# glul, Glutamine synthetase, Xenopus laevis [P51121]

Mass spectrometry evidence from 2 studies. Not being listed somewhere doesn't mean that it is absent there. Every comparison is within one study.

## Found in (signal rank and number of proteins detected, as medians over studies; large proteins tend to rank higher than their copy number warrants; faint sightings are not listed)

- oocytes — no. 3200 of 5100 (1 study)

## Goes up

- Xenopus laevis A6-MCI kidney epithelial cells (inducible Multicilin) | dexamethasone (24 h) vs not induced | 1.7x (n=3)
- Xenopus laevis A6-MCI kidney epithelial cells (inducible Multicilin) | dexamethasone (48 h) vs not induced | 1.8x (n=3)
- Xenopus laevis A6-MCI kidney epithelial cells (inducible Multicilin) | dexamethasone (72 h) vs not induced | 1.7x (n=3)